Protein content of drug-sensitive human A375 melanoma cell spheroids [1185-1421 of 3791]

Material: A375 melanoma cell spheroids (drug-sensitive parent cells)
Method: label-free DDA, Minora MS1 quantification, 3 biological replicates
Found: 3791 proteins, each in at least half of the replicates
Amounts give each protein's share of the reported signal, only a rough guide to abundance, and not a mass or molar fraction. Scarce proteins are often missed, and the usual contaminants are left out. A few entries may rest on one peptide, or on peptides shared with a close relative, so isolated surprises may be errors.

CPOX – Oxygen-dependent coproporphyrinogen-III oxidase, mitochondrial: 78 ppm
NUP205 – Nuclear pore complex protein Nup205: 78 ppm
MAT2B – Methionine adenosyltransferase 2 subunit beta: 78 ppm
POLR2B – DNA-directed RNA polymerase subunit beta: 78 ppm
USP11 – Ubiquitin carboxyl-terminal hydrolase 11: 78 ppm
DNAJC7 – DnaJ homolog subfamily C member 7: 78 ppm
MTA2 – Metastasis-associated protein MTA2: 78 ppm
WDR18 – WD repeat-containing protein 18: 78 ppm
ATP1B1 – Sodium/potassium-transporting ATPase subunit beta-1: 77 ppm
CTSA – Lysosomal protective protein: 77 ppm
AP3B1 – AP-3 complex subunit beta-1: 77 ppm
COX7A2 – Cytochrome c oxidase subunit 7A2, mitochondrial: 77 ppm
MELTF – Melanotransferrin: 77 ppm
LNPEP – Leucyl-cystinyl aminopeptidase: 77 ppm
UCHL5 – Ubiquitin carboxyl-terminal hydrolase: 77 ppm
XPO5 – Exportin-5: 77 ppm
MSH2 – DNA mismatch repair protein: 77 ppm
MBOAT7 – Membrane-bound acylglycerophosphatidylinositol O-acyltransferase MBOAT7: 77 ppm
CD81 – Tetraspanin: 77 ppm
UBA5 – Ubiquitin-like modifier-activating enzyme 5: 77 ppm
BCCIP – BRCA2 and CDKN1A-interacting protein: 77 ppm
IVD – Isovaleryl-CoA dehydrogenase isoform 1: 77 ppm
LAMB1 – Laminin subunit beta-1: 76 ppm
NDUFA12 – NADH dehydrogenase [ubiquinone] 1 alpha subcomplex subunit 12: 76 ppm
PUM3 – Pumilio homolog 3: 76 ppm
TM9SF2 – Transmembrane 9 superfamily member 2: 76 ppm
EZR – Ezrin: 75 ppm
DARS2 – Aspartate--tRNA ligase, mitochondrial: 75 ppm
SNRPG – Small nuclear ribonucleoprotein G: 75 ppm
TIPRL – TIP41-like protein: 75 ppm
RBM12 – RNA-binding protein 12: 74 ppm
PBXIP1 – Pre-B-cell leukemia transcription factor-interacting protein 1: 74 ppm
COASY – Bifunctional coenzyme A synthase: 74 ppm
PTPN11 – Tyrosine-protein phosphatase non-receptor type 11: 74 ppm
RPLP2 – Large ribosomal subunit protein P2: 74 ppm
ACADM – Acyl-Coenzyme A dehydrogenase, C-4 to C-12 straight chain, isoform CRA_a: 74 ppm
EIF3F – Eukaryotic translation initiation factor 3 subunit F: 73 ppm
CUL1 – Cullin-1: 73 ppm
PES1 – Pescadillo homolog: 73 ppm
RNPS1 – RNA-binding protein with serine-rich domain 1: 73 ppm
UBXN6 – UBX domain-containing protein 6: 73 ppm
CYB5R1 – NADH-cytochrome b5 reductase 1: 73 ppm
HEATR1 – HEAT repeat-containing protein 1: 73 ppm
SH3KBP1 – SH3 domain-containing kinase-binding protein 1: 73 ppm
FKBP3 – Peptidyl-prolyl cis-trans isomerase FKBP3: 73 ppm
CEBPZ – CCAAT/enhancer-binding protein zeta: 72 ppm
H2AC21 – Histone H2A type 2-B: 72 ppm
ATP6V0C – V-type proton ATPase 16 kDa proteolipid subunit c: 72 ppm
FBXL21P – Putative F-box/LRR-repeat protein 21: 72 ppm
LIN7C – Protein lin-7 homolog C: 72 ppm
AFG3L2 – Mitochondrial inner membrane m-AAA protease component AFG3L2: 72 ppm
NDUFB9 – NADH dehydrogenase [ubiquinone] 1 beta subcomplex subunit 9: 72 ppm
MRI1 – Methylthioribose-1-phosphate isomerase: 72 ppm
VBP1 – Prefoldin subunit 3: 72 ppm
HLA-DQA1 – HLA class II histocompatibility antigen, DQ alpha 1 chain: 72 ppm
DNAJC3 – DnaJ homolog subfamily C member 3: 72 ppm
IKBIP – Inhibitor of nuclear factor kappa-B kinase-interacting protein: 71 ppm
TIMM44 – Mitochondrial import inner membrane translocase subunit TIM44: 71 ppm
KPNA4 – Importin subunit alpha-3: 71 ppm
RGL2 – Ral guanine nucleotide dissociation stimulator-like 2: 71 ppm
FAM162A – Protein FAM162A: 71 ppm
GNG12 – Guanine nucleotide-binding protein G(I)/G(S)/G(O) subunit gamma-12: 71 ppm
NAA50 – N-alpha-acetyltransferase 50: 71 ppm
MAP1B – Microtubule-associated protein 1B: 71 ppm
DAD1 – Dolichyl-diphosphooligosaccharide--protein glycosyltransferase subunit DAD1: 71 ppm
AP2M1 – AP-2 complex subunit mu: 71 ppm
RDH10 – Retinol dehydrogenase 10: 71 ppm
SEMA3C – Semaphorin-3C: 71 ppm
RHOT2 – Mitochondrial Rho GTPase 2: 71 ppm
PAPSS2 – Bifunctional 3'-phosphoadenosine 5'-phosphosulfate synthase 2: 71 ppm
TTLL12 – Tubulin--tyrosine ligase-like protein 12: 71 ppm
CLPX – ATP-dependent clpX-like chaperone, mitochondrial: 71 ppm
RBM4 – RNA-binding protein 4: 71 ppm
PSMD14 – 26S proteasome non-ATPase regulatory subunit 14: 70 ppm
CISD1 – CDGSH iron-sulfur domain-containing protein 1: 70 ppm
WDR82 – WD repeat-containing protein 82: 70 ppm
MRE11 – Double-strand break repair protein MRE11: 70 ppm
CTNNB1 – Catenin beta-1: 70 ppm
HINT1 – Adenosine 5'-monophosphoramidase HINT1: 70 ppm
CHID1 – Chitinase domain-containing protein 1: 70 ppm
CYRIB – CYFIP-related Rac1 interactor B: 70 ppm
HSPBP1 – Hsp70-binding protein 1: 70 ppm
ANXA7 – Annexin A7: 70 ppm
STT3B – Dolichyl-diphosphooligosaccharide--protein glycosyltransferase subunit STT3B: 70 ppm
RAB13 – Ras-related protein Rab-13: 69 ppm
NPLOC4 – Nuclear protein localization protein 4 homolog: 69 ppm
WBP11 – WW domain-binding protein 11: 69 ppm
DNAJB1 – DnaJ homolog subfamily B member 1: 69 ppm
PDCD11 – Protein RRP5 homolog: 69 ppm
PICALM – Phosphatidylinositol-binding clathrin assembly protein: 69 ppm
DPP3 – Dipeptidyl peptidase 3: 69 ppm
DNAJB11 – DnaJ homolog subfamily B member 11: 68 ppm
TGFBI – Transforming growth factor-beta-induced protein ig-h3: 68 ppm
LSS – Lanosterol synthase: 68 ppm
EGFR – Epidermal growth factor receptor: 68 ppm
PSMD9 – 26S proteasome non-ATPase regulatory subunit 9: 68 ppm
ME2 – NAD-dependent malic enzyme, mitochondrial: 68 ppm
SUMF2 – Inactive C-alpha-formylglycine-generating enzyme 2: 68 ppm
ABRAXAS2 – BRISC complex subunit Abraxas 2: 68 ppm
NACA4P – Putative nascent polypeptide-associated complex subunit alpha-like protein: 67 ppm
DDX42 – ATP-dependent RNA helicase DDX42: 67 ppm
DENR – Density-regulated protein: 67 ppm
GBP2 – Guanylate-binding protein 2: 67 ppm
SLC25A22 – Mitochondrial glutamate carrier 1: 67 ppm
PDE12 – 2',5'-phosphodiesterase 12: 67 ppm
SORD – Sorbitol dehydrogenase: 67 ppm
MSH6 – DNA mismatch repair protein Msh6: 67 ppm
MRPL22 – Large ribosomal subunit protein uL22m: 67 ppm
PRAF2 – PRA1 family protein 2: 67 ppm
PELO – Protein pelota homolog: 67 ppm
PGAM5 – Serine/threonine-protein phosphatase PGAM5, mitochondrial: 67 ppm
SMARCA5 – SWI/SNF-related matrix-associated actin-dependent regulator of chromatin subfamily A member 5: 67 ppm
MPI – Mannose-6-phosphate isomerase: 67 ppm
RDH11 – Retinol dehydrogenase 11: 67 ppm
PPOX – Protoporphyrinogen oxidase: 67 ppm
P3H4 – Endoplasmic reticulum protein SC65: 67 ppm
GHITM – Growth hormone-inducible transmembrane protein: 67 ppm
GAR1 – H/ACA ribonucleoprotein complex subunit 1: 67 ppm
ATXN2L – Ataxin-2-like protein: 67 ppm
SMARCA4 – SWI/SNF-related matrix-associated actin-dependent regulator of chromatin subfamily A member 4: 67 ppm
GSTK1 – Glutathione S-transferase kappa 1: 66 ppm
H0YHG0 – DnaJ homolog subfamily C member 14: 66 ppm
CDK1 – Cyclin-dependent kinase 1: 66 ppm
ARHGEF16 – Rho guanine nucleotide exchange factor 16: 66 ppm
TP53BP1 – TP53-binding protein 1: 66 ppm
ACAD9 – Complex I assembly factor ACAD9, mitochondrial: 66 ppm
IDE – Insulin-degrading enzyme: 66 ppm
ATP5MF-PTCD1 – ATP5MF-PTCD1 readthrough: 66 ppm
UBE2I – SUMO-conjugating enzyme UBC9: 66 ppm
HAGH – Hydroxyacylglutathione hydrolase, mitochondrial: 66 ppm
AIP – AH receptor-interacting protein: 66 ppm
COPS2 – COP9 signalosome complex subunit 2: 66 ppm
TBCA – Tubulin-specific chaperone A: 65 ppm
SEC23A – Protein transport protein SEC23: 65 ppm
PYCR2 – Pyrroline-5-carboxylate reductase 2: 65 ppm
PLOD2 – Procollagen-lysine,2-oxoglutarate 5-dioxygenase 2: 65 ppm
CRK – Adapter molecule crk: 65 ppm
DDX54 – ATP-dependent RNA helicase DDX54: 65 ppm
SCP2 – Sterol carrier protein 2: 65 ppm
CCDC68 – Coiled-coil domain-containing protein 68: 65 ppm
VASP – Vasodilator-stimulated phosphoprotein: 65 ppm
PLIN2 – Perilipin-2: 65 ppm
NUP160 – Nuclear pore complex protein Nup160: 65 ppm
ATP6V1H – V-type proton ATPase subunit H: 64 ppm
HEXA – Beta-hexosaminidase subunit alpha: 64 ppm
ARPC2 – Actin-related protein 2/3 complex subunit 2: 64 ppm
AP1B1 – AP-1 complex subunit beta-1: 64 ppm
WDR12 – Ribosome biogenesis protein WDR12: 64 ppm
PPP5C – Serine/threonine-protein phosphatase: 64 ppm
PPT1 – Palmitoyl-protein thioesterase 1: 64 ppm
NEK5 – Serine/threonine-protein kinase Nek5: 64 ppm
GNL1 – Guanine nucleotide-binding protein-like 1: 64 ppm
CYC1 – Cytochrome c1, heme protein, mitochondrial: 63 ppm
HTATIP2 – Protein HTATIP2: 63 ppm
CREB5 – Cyclic AMP-responsive element-binding protein 5: 63 ppm
ACAT2 – Acetyl-CoA acetyltransferase, cytosolic: 63 ppm
PDCD4 – Programmed cell death protein 4: 63 ppm
YWHAH – 14-3-3 protein eta: 63 ppm
LASP1 – LIM and SH3 domain protein 1: 63 ppm
COL12A1 – Collagen alpha-1(XII) chain: 63 ppm
ASAP2 – Arf-GAP with SH3 domain, ANK repeat and PH domain-containing protein 2: 63 ppm
TXLNA – Alpha-taxilin: 62 ppm
LARP1 – La-related protein 1: 62 ppm
ATP5MPL – ATP synthase subunit ATP5MPL, mitochondrial: 62 ppm
KYNU – Kynureninase: 62 ppm
MRC2 – C-type mannose receptor 2: 62 ppm
NINL – Ninein-like protein: 62 ppm
FDPS – Farnesyl pyrophosphate synthase: 62 ppm
AKR1A1 – Aldo-keto reductase family 1 member A1: 62 ppm
DNAJC5 – DnaJ homolog subfamily C member 5: 62 ppm
ALDH2 – Aldehyde dehydrogenase, mitochondrial: 62 ppm
HSD17B11 – Estradiol 17-beta-dehydrogenase 11: 61 ppm
CERS2 – Ceramide synthase 2: 61 ppm
CHTOP – Chromatin target of PRMT1 protein: 61 ppm
CTSL – Procathepsin L: 61 ppm
EIF4G2 – Eukaryotic translation initiation factor 4 gamma 2: 61 ppm
FLAD1 – FAD synthase: 61 ppm
GLS – Glutaminase kidney isoform, mitochondrial: 61 ppm
ALDH16A1 – Aldehyde dehydrogenase family 16 member A1: 61 ppm
SQSTM1 – Sequestosome-1: 60 ppm
PEPD – Xaa-Pro dipeptidase: 60 ppm
NAXE – NAD(P)H-hydrate epimerase: 60 ppm
AASS – Alpha-aminoadipic semialdehyde synthase, mitochondrial: 60 ppm
TUBG1 – Tubulin gamma-1 chain: 60 ppm
POLR2E – DNA-directed RNA polymerases I, II, and III subunit RPABC1: 60 ppm
NDUFA10 – NADH dehydrogenase [ubiquinone] 1 alpha subcomplex subunit 10, mitochondrial: 60 ppm
PUS1 – tRNA pseudouridine synthase A: 60 ppm
ATP6V1E1 – V-type proton ATPase subunit E 1: 60 ppm
DECR1 – 2,4-dienoyl-CoA reductase [(3E)-enoyl-CoA-producing], mitochondrial: 60 ppm
FKBP2 – Peptidyl-prolyl cis-trans isomerase FKBP2: 60 ppm
CNIH4 – Protein cornichon homolog 4: 60 ppm
NCKAP1 – Nck-associated protein 1: 60 ppm
LYPLA1 – Acyl-protein thioesterase 1: 59 ppm
SMARCC1 – SWI/SNF complex subunit SMARCC1: 59 ppm
MOB4 – MOB-like protein phocein: 59 ppm
PRKAA1 – 5'-AMP-activated protein kinase catalytic subunit alpha-1: 59 ppm
PRKCA – Protein kinase C alpha type: 59 ppm
DPP7 – Dipeptidyl peptidase 2: 59 ppm
ZMPSTE24 – CAAX prenyl protease 1 homolog: 59 ppm
KRT18 – Keratin, type I cytoskeletal 18: 59 ppm
GPS1 – COP9 signalosome complex subunit 1: 59 ppm
ICAM1 – Intercellular adhesion molecule 1: 58 ppm
NDUFB7 – NADH dehydrogenase [ubiquinone] 1 beta subcomplex subunit 7: 58 ppm
DNAJA3 – DnaJ homolog subfamily A member 3, mitochondrial: 58 ppm
CAMK2D – Calcium/calmodulin-dependent protein kinase type II subunit delta: 58 ppm
EHD1 – EH domain-containing protein 1: 58 ppm
TPP1 – Tripeptidyl-peptidase 1: 58 ppm
ILK – Integrin-linked protein kinase: 58 ppm
MYL6 – Myosin light polypeptide 6: 58 ppm
ACACA – Acetyl-CoA carboxylase 1: 58 ppm
PIN4 – Peptidyl-prolyl cis-trans isomerase NIMA-interacting 4: 58 ppm
UTP14A – U3 small nucleolar RNA-associated protein 14 homolog A: 58 ppm
ATP5PD – ATP synthase peripheral stalk subunit d, mitochondrial: 58 ppm
SRSF10 – Serine/arginine-rich splicing factor 10: 57 ppm
EPB41L2 – Band 4.1-like protein 2: 57 ppm
CSNK2A2 – Casein kinase II subunit alpha': 57 ppm
NCSTN – Nicastrin: 57 ppm
HLA-B – HLA class I histocompatibility antigen, B alpha chain: 57 ppm
CELF1 – CUGBP Elav-like family member 1: 57 ppm
HAT1 – Histone acetyltransferase type B catalytic subunit: 56 ppm
PRPF31 – U4/U6 small nuclear ribonucleoprotein Prp31: 56 ppm
TBRG4 – FAST kinase domain-containing protein 4: 56 ppm
PQBP1 – Polyglutamine-binding protein 1: 56 ppm
UBA3 – NEDD8-activating enzyme E1 catalytic subunit: 56 ppm
CD9 – CD9 antigen: 56 ppm
ARHGEF4 – Rho guanine nucleotide exchange factor 4: 56 ppm
KPNA1 – Importin subunit alpha-5: 56 ppm
TSN – Translin: 56 ppm
MMS19 – MMS19 nucleotide excision repair protein homolog: 56 ppm
POFUT1 – GDP-fucose protein O-fucosyltransferase 1: 56 ppm
ABHD14A-ACY1 – ABHD14A-ACY1 readthrough: 56 ppm
KRI1 – Protein KRI1 homolog: 56 ppm
HLA-C – HLA class I histocompatibility antigen, C alpha chain: 56 ppm
CIAPIN1 – Anamorsin: 56 ppm
ERLIN1 – Erlin-1: 56 ppm
C11orf98 – Uncharacterized protein C11orf98: 56 ppm
NADK2 – NAD kinase 2, mitochondrial: 55 ppm